== Proteome of vehicle-treated activated mouse OT-I CD8 T cells (rows 1–363 of 3267) ==

CD8 T cells were isolated from spleens of OT-I mice that express Cas9 and a transgenic T cell receptor specific for an ovalbumin peptide. The cells were activated with anti-CD3 and anti-CD28, expanded in culture with IL-2, IL-7 and IL-15, and then restimulated with anti-CD3 for 24 hours in the presence of vehicle. Whole-cell lysates were analysed by label-free mass spectrometry.

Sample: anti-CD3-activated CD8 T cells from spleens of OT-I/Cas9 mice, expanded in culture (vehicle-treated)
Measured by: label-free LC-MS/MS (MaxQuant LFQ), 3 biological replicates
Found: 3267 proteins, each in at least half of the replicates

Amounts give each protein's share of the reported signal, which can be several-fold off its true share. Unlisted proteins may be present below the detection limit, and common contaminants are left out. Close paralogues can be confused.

1. H2bc7/H2bc12/Hist1h2bp/… – Histone H2B type 1-F/J/L [1.9%]
2. H4c1 – Histone H4 [1.6%]
3. Actb – Actin, cytoplasmic 1 [1.6%]
4. H3c2/H3c1 – Histone H3.2 [1.5%]
5. H2ax – Histone H2AX [1.4%]
6. Vim – Vimentin [0.87%]
7. Gapdh – Glyceraldehyde-3-phosphate dehydrogenase [0.86%]
8. Eno1 – Alpha-enolase [0.66%]
9. Actc1/Actg2/Acta2/… – Actin, alpha cardiac muscle 1 [0.65%]
10. Npm1 – Nucleophosmin [0.63%]
11. Ywhae – 14-3-3 protein epsilon [0.63%]
12. Gzmb – Granzyme B(G,H) [0.57%]
13. Eef1a1 – Elongation factor 1-alpha 1 [0.55%]
14. H2aj/H2ac25 – Histone H2A.J [0.54%]
15. Ppia – Peptidyl-prolyl cis-trans isomerase A [0.53%]
16. Rps19 – Small ribosomal subunit protein eS19 [0.52%]
17. Rps3a – Small ribosomal subunit protein eS1 [0.51%]
18. Tmsb10 – Thymosin beta-10 [0.51%]
19. Ptma – Prothymosin alpha [0.5%]
20. Rps28 – Small ribosomal subunit protein eS28 [0.48%]
21. Tpi1 – Triosephosphate isomerase [0.48%]
22. Ldha – L-lactate dehydrogenase A chain [0.47%]
23. Pkm – Pyruvate kinase PKM [0.46%]
24. Hsp90ab1 – Heat shock protein HSP 90-beta [0.45%]
25. Pfn1 – Profilin-1 [0.43%]
26. Hspa8 – Heat shock cognate 71 kDa protein [0.43%]
27. Aldoa – Fructose-bisphosphate aldolase A [0.43%]
28. Ncl – Nucleolin [0.42%]
29. Pgk1 – Phosphoglycerate kinase 1 [0.41%]
30. Rps9 – Small ribosomal subunit protein uS4 [0.41%]
31. Rps27a – Ubiquitin-ribosomal protein eS31 fusion protein [0.39%]
32. Serbp1 – SERPINE1 mRNA-binding protein 1 [0.36%]
33. H1-2 – Histone H1.2 [0.35%]
34. Hsp90aa1 – Heat shock protein HSP 90-alpha [0.35%]
35. Nme2 – Nucleoside diphosphate kinase B [0.35%]
36. Cfl1 – Cofilin-1 [0.34%]
37. Hnrnpa2b1 – Heterogeneous nuclear ribonucleoproteins A2/B1 [0.34%]
38. Rps8 – Small ribosomal subunit protein eS8 [0.34%]
39. Eif5a/Eif5a2 – Eukaryotic translation initiation factor 5A-1 [0.33%]
40. Rps20 – Small ribosomal subunit protein uS10 [0.33%]
41. Rplp2 – Large ribosomal subunit protein P2 [0.33%]
42. Tubb4b/Tubb4a – Tubulin beta-4B chain [0.32%]
43. Pgam1 – Phosphoglycerate mutase 1 [0.32%]
44. Mif – Macrophage migration inhibitory factor [0.32%]
45. Tubb5/Tubb2b – Tubulin beta-5 chain [0.31%]
46. Rps11 – Small ribosomal subunit protein uS17 [0.3%]
47. Rps15 – Small ribosomal subunit protein uS19 [0.3%]
48. Rpl17 – Large ribosomal subunit protein uL22 [0.3%]
49. Tmsb4x – Thymosin beta-4 [0.29%]
50. Eef2 – Elongation factor 2 [0.29%]
51. Slc25a5 – ADP/ATP translocase 2 [0.29%]
52. Rpl7a – Large ribosomal subunit protein eL8 [0.28%]
53. Tagln2 – Transgelin-2 [0.28%]
54. H1-4 – Histone H1.4 [0.28%]
55. H2ac20/Hist2h2aa1 – Histone H2A type 2-C [0.28%]
56. Eif4a1 – Eukaryotic initiation factor 4A-I [0.28%]
57. Rps4x – Small ribosomal subunit protein eS4 [0.27%]
58. Tpt1 – Translationally-controlled tumor protein [0.27%]
59. Tpm3 – Tropomyosin alpha-3 chain [0.27%]
60. Tpm4 – Tropomyosin alpha-4 chain [0.26%]
61. Rps2 – Small ribosomal subunit protein uS5 [0.26%]
62. Rpl15 – Large ribosomal subunit protein eL15 [0.26%]
63. Calm3/Calm2/Calm1 – Calmodulin-3 [0.26%]
64. Rps18 – Small ribosomal subunit protein uS13 [0.26%]
65. Tuba1b – Tubulin alpha-1B chain [0.25%]
66. Ppid – Peptidyl-prolyl cis-trans isomerase D [0.25%]
67. Rpl13 – Large ribosomal subunit protein eL13 [0.25%]
68. Rpl6 – Large ribosomal subunit protein eL6 [0.25%]
69. Ywhaz – 14-3-3 protein zeta/delta [0.25%]
70. H1-3 – Histone H1.3 [0.24%]
71. Rpl14 – Large ribosomal subunit protein eL14 [0.24%]
72. Rpl29 – Large ribosomal subunit protein eL29 [0.24%]
73. Arhgdia – Rho GDP-dissociation inhibitor 1 [0.24%]
74. Fut8 – Alpha-(1,6)-fucosyltransferase [0.24%]
75. Rpl23 – Large ribosomal subunit protein uL14 [0.24%]
76. Lcp1 – Plastin-2 [0.24%]
77. Rpsa – Small ribosomal subunit protein uS2 [0.23%]
78. Rpl12 – Large ribosomal subunit protein uL11 [0.23%]
79. Ran – GTP-binding nuclear protein Ran [0.23%]
80. S100a6 – Protein S100-A6 [0.23%]
81. Hspe1 – 10 kDa heat shock protein, mitochondrial [0.23%]
82. Rpl18 – Large ribosomal subunit protein eL18 [0.23%]
83. Rpl5 – Large ribosomal subunit protein uL18 [0.23%]
84. Hmgn2 – Non-histone chromosomal protein HMG-17 [0.23%]
85. Atp5f1b – ATP synthase F(1) complex catalytic subunit beta, mitochondrial [0.22%]
86. Rps25 – Small ribosomal subunit protein eS25 [0.22%]
87. Rpl7 – Large ribosomal subunit protein uL30 [0.22%]
88. Hspa5 – Endoplasmic reticulum chaperone BiP [0.22%]
89. Rpl23a – Large ribosomal subunit protein uL23 [0.22%]
90. Tkt – Transketolase [0.21%]
91. Txn – Thioredoxin [0.21%]
92. Rpl21 – Large ribosomal subunit protein eL21 [0.21%]
93. Rpl8 – Large ribosomal subunit protein uL2 [0.21%]
94. Eef1d – Elongation factor 1-delta [0.21%]
95. Eef1g – Elongation factor 1-gamma [0.21%]
96. Rps3 – Small ribosomal subunit protein uS3 [0.21%]
97. Rps6 – Small ribosomal subunit protein eS6 [0.21%]
98. Rpl11 – Large ribosomal subunit protein uL5 [0.21%]
99. Rpl19 – Large ribosomal subunit protein eL19 [0.2%]
100. Eif3a – Eukaryotic translation initiation factor 3 subunit A [0.2%]
101. Def6 – Differentially expressed in FDCP 6 [0.2%]
102. Hspd1 – 60 kDa heat shock protein, mitochondrial [0.2%]
103. Rps17 – Small ribosomal subunit protein eS17 [0.2%]
104. Rpl10a – Large ribosomal subunit protein uL1 [0.2%]
105. Lgals1 – Galectin-1 [0.2%]
106. S100a10 – Protein S100-A10 [0.2%]
107. Rpl26 – Large ribosomal subunit protein uL24 [0.19%]
108. Rpl35a – Large ribosomal subunit protein eL33 [0.19%]
109. Rpl3 – Large ribosomal subunit protein uL3 [0.19%]
110. Hnrnpab – Heterogeneous nuclear ribonucleoprotein A/B [0.19%]
111. Hnrnpd – Heterogeneous nuclear ribonucleoprotein D0 [0.19%]
112. Espn – Espin [0.19%]
113. Thy1 – Thy-1 membrane glycoprotein [0.18%]
114. Top2b – DNA topoisomerase 2-beta [0.18%]
115. Rpl24 – Large ribosomal subunit protein eL24 [0.18%]
116. Hnrnpa1 – Heterogeneous nuclear ribonucleoprotein A1 [0.18%]
117. Rpl22 – Large ribosomal subunit protein eL22 [0.18%]
118. Rpl10/Rpl10l – Large ribosomal subunit protein uL16 [0.18%]
119. Mdh2 – Malate dehydrogenase, mitochondrial [0.18%]
120. Anp32a – Acidic leucine-rich nuclear phosphoprotein 32 family member A [0.18%]
121. Sod1 – Superoxide dismutase [Cu-Zn] [0.17%]
122. Rpl35 – Large ribosomal subunit protein uL29 [0.17%]
123. Hnrnpa3 – Heterogeneous nuclear ribonucleoprotein A3 [0.17%]
124. Coro1a – Coronin-1A [0.17%]
125. Set – Protein SET [0.17%]
126. Rpl31 – Large ribosomal subunit protein eL31 [0.17%]
127. H1-5 – Histone H1.5 [0.17%]
128. Syne3 – Nesprin-3 [0.17%]
129. Bloc1s5 – Biogenesis of lysosome-related organelles complex 1 subunit 5 [0.17%]
130. Rps23 – Small ribosomal subunit protein uS12 [0.17%]
131. Ybx1 – Y-box-binding protein 1 [0.17%]
132. Rpl30 – Large ribosomal subunit protein eL30 [0.17%]
133. Rpl27a – Large ribosomal subunit protein uL15 [0.16%]
134. Hmgb2 – High mobility group protein B2 [0.16%]
135. Hspa9 – Stress-70 protein, mitochondrial [0.16%]
136. Rpl13a – Large ribosomal subunit protein uL13 [0.16%]
137. Anxa2 – Annexin A2 [0.16%]
138. Hmgb1 – High mobility group protein B1 [0.16%]
139. Rpl18a – Large ribosomal subunit protein eL20 [0.16%]
140. Hsp90b1 – Endoplasmin [0.15%]
141. Rpl4 – Large ribosomal subunit protein uL4 [0.15%]
142. Myl6 – Myosin light polypeptide 6 [0.15%]
143. Pdia3 – Protein disulfide-isomerase A3 [0.15%]
144. Sub1 – Activated RNA polymerase II transcriptional coactivator p15 [0.15%]
145. Rpl34 – Large ribosomal subunit protein eL34 [0.15%]
146. Dpysl2 – Dihydropyrimidinase-related protein 2 [0.15%]
147. Cct2 – T-complex protein 1 subunit beta [0.15%]
148. Rps26 – Small ribosomal subunit protein eS26 [0.15%]
149. Rps14 – Small ribosomal subunit protein uS11 [0.15%]
150. Rps27 – Small ribosomal subunit protein eS27 [0.15%]
151. Psme2 – Proteasome activator complex subunit 2 [0.15%]
152. Hnrnpu – Heterogeneous nuclear ribonucleoprotein U [0.15%]
153. Arid1b – AT-rich interactive domain-containing protein 1B [0.15%]
154. Rps13 – Small ribosomal subunit protein uS15 [0.15%]
155. Rplp0 – Large ribosomal subunit protein uL10 [0.15%]
156. Hnrnpm – Heterogeneous nuclear ribonucleoprotein M [0.14%]
157. Hnrnpc – Heterogeneous nuclear ribonucleoproteins C1/C2 [0.14%]
158. Prdx4 – Peroxiredoxin-4 [0.14%]
159. Prdx1 – Peroxiredoxin-1 [0.14%]
160. Pcbp1 – Poly(rC)-binding protein 1 [0.14%]
161. Sh3bgrl3 – SH3 domain-binding glutamic acid-rich-like protein 3 [0.14%]
162. Pa2g4 – Proliferation-associated protein 2G4 [0.14%]
163. Ptbp3 – Polypyrimidine tract-binding protein 3 [0.14%]
164. Rps15a – Small ribosomal subunit protein uS8 [0.14%]
165. Rps7 – Small ribosomal subunit protein eS7 [0.14%]
166. Srsf6 – Serine/arginine-rich splicing factor 6 [0.14%]
167. Rpl28 – Large ribosomal subunit protein eL28 [0.14%]
168. Msn – Moesin [0.13%]
169. H1-1 – Histone H1.1 [0.13%]
170. Hnrnpk – Heterogeneous nuclear ribonucleoprotein K [0.13%]
171. Myh9 – Myosin-9 [0.13%]
172. Nono – Non-POU domain-containing octamer-binding protein [0.13%]
173. Rpl39 – Large ribosomal subunit protein eL39 [0.13%]
174. Sfpq – Splicing factor, proline- and glutamine-rich [0.13%]
175. Atp5f1a – ATP synthase F(1) complex subunit alpha, mitochondrial [0.13%]
176. H2-K1 – H-2 class I histocompatibility antigen, K-B alpha chain [0.13%]
177. Calr – Calreticulin [0.12%]
178. Ddx5 – Probable ATP-dependent RNA helicase DDX5 [0.12%]
179. Rps5 – Small ribosomal subunit protein uS7 [0.12%]
180. Lgals3 – Galectin-3 [0.12%]
181. Sfn – 14-3-3 protein sigma [0.12%, seen in 2 of 3]
182. Pabpc1 – Polyadenylate-binding protein 1 [0.12%]
183. Cct6a – T-complex protein 1 subunit zeta [0.12%]
184. Slc25a3 – Solute carrier family 25 member 3 [0.12%]
185. H2az2/H2az1 – Histone H2A.V [0.12%]
186. Rps12 – Small ribosomal subunit protein eS12 [0.12%]
187. Dst – Dystonin [0.12%]
188. Capza1 – F-actin-capping protein subunit alpha-1 [0.12%]
189. Srsf7 – Serine/arginine-rich splicing factor 7 [0.11%]
190. Psma2 – Proteasome subunit alpha type-2 [0.11%]
191. Rpl32 – Large ribosomal subunit protein eL32 [0.11%]
192. Phb1 – Prohibitin 1 [0.11%]
193. Mybbp1a – Myb-binding protein 1A [0.11%]
194. Cdc42 – Cell division control protein 42 homolog [0.11%]
195. P4hb – Protein disulfide-isomerase [0.11%]
196. Sumo2 – Small ubiquitin-related modifier 2 [0.11%]
197. Lmnb1 – Lamin-B1 [0.11%]
198. Shmt2 – Serine hydroxymethyltransferase, mitochondrial [0.11%]
199. Fau – Ubiquitin-like FUBI-ribosomal protein eS30 fusion protein [0.11%]
200. Fbl – rRNA 2'-O-methyltransferase fibrillarin [0.1%]
201. Rpl9 – Large ribosomal subunit protein uL6 [0.1%]
202. Rpl27 – Large ribosomal subunit protein eL27 [0.1%]
203. Gzmc – Granzyme C [0.1%]
204. S100a11 – Protein S100-A11 [0.1%]
205. Hnrnpf – Heterogeneous nuclear ribonucleoprotein F [0.1%]
206. Srsf2 – Serine/arginine-rich splicing factor 2 [0.1%]
207. Phgdh – D-3-phosphoglycerate dehydrogenase [0.1%]
208. Fkbp1a – Peptidyl-prolyl cis-trans isomerase FKBP1A [0.1%]
209. Crnkl1 – Crooked neck-like protein 1 [0.1%]
210. Cct3 – T-complex protein 1 subunit gamma [0.099%]
211. Naca – Nascent polypeptide-associated complex subunit alpha [0.098%]
212. Eef1b – Elongation factor 1-beta [0.097%]
213. Hnrnpa0 – Heterogeneous nuclear ribonucleoprotein A0 [0.095%]
214. Cct8 – T-complex protein 1 subunit theta [0.094%]
215. Rpl37a – Large ribosomal subunit protein eL43 [0.093%]
216. Rps10 – Small ribosomal subunit protein eS10 [0.093%]
217. Arhgdib – Rho GDP-dissociation inhibitor 2 [0.092%]
218. Gpi – Glucose-6-phosphate isomerase [0.092%]
219. Cct4 – T-complex protein 1 subunit delta [0.092%]
220. Cct5 – T-complex protein 1 subunit epsilon [0.092%]
221. Stip1 – Stress-induced-phosphoprotein 1 [0.092%]
222. Hnrnpl – Heterogeneous nuclear ribonucleoprotein L [0.091%]
223. Ywhab – 14-3-3 protein beta/alpha [0.091%]
224. Rbm3 – RNA-binding protein 3 [0.091%]
225. Alyref – THO complex subunit 4 [0.091%]
226. Tcof1 – Treacle protein [0.09%]
227. Nap1l4 – Nucleosome assembly protein 1-like 4 [0.088%]
228. Syncrip – Heterogeneous nuclear ribonucleoprotein Q [0.086%]
229. Rac2 – Ras-related C3 botulinum toxin substrate 2 [0.086%]
230. Capzb – F-actin-capping protein subunit beta [0.085%]
231. H2-D1/H2-L – H-2 class I histocompatibility antigen, D-B alpha chain [0.084%]
232. Vcp – Transitional endoplasmic reticulum ATPase [0.084%]
233. Rbmxl1 – RNA binding motif protein, X-linked-like-1 [0.084%]
234. Rps16 – Small ribosomal subunit protein uS9 [0.084%]
235. Psme1 – Proteasome activator complex subunit 1 [0.083%]
236. Rack1 – Small ribosomal subunit protein RACK1 [0.083%]
237. Cd44 – CD44 antigen [0.083%]
238. Khdrbs1 – KH domain-containing, RNA-binding, signal transduction-associated protein 1 [0.083%]
239. Ndufa13 – NADH dehydrogenase [ubiquinone] 1 alpha subcomplex subunit 13 [0.082%]
240. Rps21 – Small ribosomal subunit protein eS21 [0.082%]
241. Hint1 – Adenosine 5'-monophosphoramidase HINT1 [0.081%]
242. Actr2 – Actin-related protein 2 [0.08%]
243. Eif4h – Eukaryotic translation initiation factor 4H [0.08%]
244. Raly – RNA-binding protein Raly [0.08%]
245. Ranbp1 – Ran-specific GTPase-activating protein [0.08%]
246. Ero1a – ERO1-like protein alpha [0.08%]
247. Cap1 – Adenylyl cyclase-associated protein 1 [0.079%]
248. Vdac1 – Non-selective voltage-gated ion channel VDAC1 [0.079%]
249. Cotl1 – Coactosin-like protein [0.079%]
250. Ppib – Peptidyl-prolyl cis-trans isomerase B [0.078%]
251. Anxa6 – Annexin A6 [0.078%]
252. Cdv3 – Protein CDV3 [0.078%]
253. Snrpd2 – Small nuclear ribonucleoprotein Sm D2 [0.078%]
254. Jpt1 – Jupiter microtubule associated homolog 1 [0.078%]
255. Ddx21 – Nucleolar RNA helicase 2 [0.078%]
256. Atp5f1d – ATP synthase F(1) complex subunit delta, mitochondrial [0.077%]
257. Psma5 – Proteasome subunit alpha type-5 [0.077%]
258. Srsf3 – Serine/arginine-rich splicing factor 3 [0.077%]
259. Ywhaq – 14-3-3 protein theta [0.077%]
260. Clta – Clathrin light chain A [0.076%]
261. Pcna – Proliferating cell nuclear antigen [0.076%]
262. Lrrc59 – Leucine-rich repeat-containing protein 59 [0.075%]
263. Ddx39a – ATP-dependent RNA helicase DDX39A [0.075%]
264. Cyb5a – Cytochrome b5 [0.075%]
265. Hnrnph1 – Heterogeneous nuclear ribonucleoprotein H [0.075%]
266. Rtf2 – Replication termination factor 2 [0.074%]
267. Fus – RNA-binding protein FUS [0.074%]
268. Eif3h – Eukaryotic translation initiation factor 3 subunit H [0.074%]
269. Arpc1b – Actin-related protein 2/3 complex subunit 1B [0.074%]
270. Wdr1 – WD repeat-containing protein 1 [0.073%]
271. Uba1 – Ubiquitin-like modifier-activating enzyme 1 [0.073%]
272. Ptges3 – Prostaglandin E synthase 3 [0.073%]
273. Rpl36a – Large ribosomal subunit protein eL42 [0.073%]
274. Rhoa/Rhoc – Transforming protein RhoA [0.073%]
275. Rrm1 – Ribonucleoside-diphosphate reductase large subunit [0.072%]
276. Ddx3x/D1Pas1 – ATP-dependent RNA helicase DDX3X [0.072%]
277. Arpc5 – Actin-related protein 2/3 complex subunit 5 [0.072%]
278. Snu13 – NHP2-like protein 1 [0.072%]
279. Rpl38 – Large ribosomal subunit protein eL38 [0.072%]
280. Pdia6 – Protein disulfide-isomerase A6 [0.071%]
281. Impdh2 – Inosine-5'-monophosphate dehydrogenase 2 [0.071%]
282. Eif3c – Eukaryotic translation initiation factor 3 subunit C [0.071%]
283. Cbx3 – Chromobox protein homolog 3 [0.07%]
284. Canx – Calnexin [0.07%]
285. Idi1 – Isopentenyl-diphosphate Delta-isomerase 1 [0.07%]
286. Tcp1 – T-complex protein 1 subunit alpha [0.069%]
287. Tardbp – TAR DNA-binding protein 43 [0.069%]
288. Ssb – Lupus La protein homolog [0.069%]
289. B2m – Beta-2-microglobulin [0.069%]
290. Ube2v1 – Ubiquitin-conjugating enzyme E2 variant 1 [0.068%]
291. Ube2l3 – Ubiquitin-conjugating enzyme E2 L3 [0.068%]
292. Phb2 – Prohibitin-2 [0.068%]
293. Eif2s1 – Eukaryotic translation initiation factor 2 subunit 1 [0.067%]
294. Ywhah – 14-3-3 protein eta [0.067%]
295. Trim28 – Transcription intermediary factor 1-beta [0.067%]
296. Tln1 – Talin-1 [0.066%]
297. Cct7 – T-complex protein 1 subunit eta [0.065%]
298. Nmes1 – Normal mucosa of esophagus-specific gene 1 protein [0.065%]
299. Psma6 – Proteasome subunit alpha type-6 [0.064%]
300. Nme1 – Nucleoside diphosphate kinase A [0.064%]
301. Kpnb1 – Importin subunit beta-1 [0.064%]
302. Ahcy – Adenosylhomocysteinase [0.064%]
303. Snrpb/Snrpn – Small nuclear ribonucleoprotein-associated protein B [0.063%]
304. Eif3g – Eukaryotic translation initiation factor 3 subunit G [0.062%]
305. Timm13 – Mitochondrial import inner membrane translocase subunit Tim13 [0.062%]
306. Timm44 – Mitochondrial import inner membrane translocase subunit TIM44 [0.061%]
307. Gimap4 – GTPase IMAP family member 4 [0.061%]
308. Mars1 – Methionine--tRNA ligase, cytoplasmic [0.061%]
309. Pcbp2 – Poly(rC)-binding protein 2 [0.061%]
310. Ccdc93 – Coiled-coil domain-containing protein 93 [0.061%]
311. Anp32b – Acidic leucine-rich nuclear phosphoprotein 32 family member B [0.061%]
312. Pik3c3 – Phosphatidylinositol 3-kinase catalytic subunit type 3 [0.061%]
313. Afg2a – ATPase family gene 2 protein homolog A [0.06%]
314. Psma7 – Proteasome subunit alpha type-7 [0.06%]
315. Psmd2 – 26S proteasome non-ATPase regulatory subunit 2 [0.06%]
316. Rap1b – Ras-related protein Rap-1b [0.06%]
317. Actn4 – Alpha-actinin-4 [0.06%]
318. Clic1 – Chloride intracellular channel protein 1 [0.06%]
319. Fasn – Fatty acid synthase [0.059%]
320. Psmc2 – 26S proteasome regulatory subunit 7 [0.059%]
321. Evl – Ena/VASP-like protein [0.059%]
322. Dbi – Acyl-CoA-binding protein [0.059%]
323. Khsrp – Far upstream element-binding protein 2 [0.059%]
324. Rpn1 – Dolichyl-diphosphooligosaccharide--protein glycosyltransferase subunit 1 [0.058%]
325. Vdac2 – Non-selective voltage-gated ion channel VDAC2 [0.058%]
326. Hspa4 – Heat shock 70 kDa protein 4 [0.058%]
327. Ezr – Ezrin [0.058%]
328. Eif1ax – Eukaryotic translation initiation factor 1A, X-chromosomal [0.057%]
329. Park7 – Parkinson disease protein 7 homolog [0.057%]
330. Rps24 – Small ribosomal subunit protein eS24 [0.057%]
331. Atp5me – ATP synthase F(0) complex subunit e, mitochondrial [0.057%]
332. Psat1 – Phosphoserine aminotransferase [0.057%]
333. Ube2d3 – Ubiquitin-conjugating enzyme E2 D3 [0.057%]
334. Eif3b – Eukaryotic translation initiation factor 3 subunit B [0.056%]
335. Eif2s3x – Eukaryotic translation initiation factor 2 subunit 3, X-linked [0.056%]
336. Tmprss13 – Transmembrane protease serine 13 [0.056%]
337. Sptan1 – Spectrin alpha chain, non-erythrocytic 1 [0.056%]
338. Ube2v2 – Ubiquitin-conjugating enzyme E2 variant 2 [0.056%]
339. Prdx3 – Thioredoxin-dependent peroxide reductase, mitochondrial [0.055%]
340. Aars1 – Alanine--tRNA ligase, cytoplasmic [0.055%]
341. Cox5a – Cytochrome c oxidase subunit 5A, mitochondrial [0.055%]
342. Septin11 – Septin-11 [0.055%]
343. Txnl1 – Thioredoxin-like protein 1 [0.055%]
344. Elavl1 – ELAV-like protein 1 [0.054%]
345. Spout1 – 28S rRNA (uridine-N(3))-methyltransferase [0.054%]
346. Abcf2 – ATP-binding cassette sub-family F member 2 [0.054%]
347. Tra2b – Transformer-2 protein homolog beta [0.054%]
348. Nfatc1 – Nuclear factor of activated T-cells, cytoplasmic 1 [0.054%, seen in 2 of 3]
349. Prdx6 – Peroxiredoxin-6 [0.053%]
350. Rbm8a – RNA-binding protein 8A [0.053%]
351. Fdps – Farnesyl pyrophosphate synthase [0.053%]
352. Mtap – S-methyl-5'-thioadenosine phosphorylase [0.053%]
353. Psma1 – Proteasome subunit alpha type-1 [0.053%]
354. Snd1 – Staphylococcal nuclease domain-containing protein 1 [0.053%]
355. Cltc – Clathrin heavy chain 1 [0.052%]
356. Rps27l – Small ribosomal subunit protein eS27-like [0.052%]
357. Gstp1/Gstp2 – Glutathione S-transferase P 1 [0.052%]
358. Mdh1 – Malate dehydrogenase, cytoplasmic [0.052%]
359. Pdia4 – Protein disulfide-isomerase A4 [0.052%]
360. Arpc4 – Actin-related protein 2/3 complex subunit 4 [0.052%]
361. Ptprc – Receptor-type tyrosine-protein phosphatase C [0.051%]
362. Cndp2 – Cytosolic non-specific dipeptidase [0.051%]
363. Ppp2r1a – Serine/threonine-protein phosphatase 2A 65 kDa regulatory subunit A alpha isoform [0.051%]

Histones, cytoplasmic actin and glycolytic enzymes such as GAPDH, enolase, pyruvate kinase and lactate dehydrogenase rank near the top, as expected for proliferating effector T cells. Granzyme B is among the most abundant proteins, reflecting the cytotoxic effector programme of activated CD8 T cells.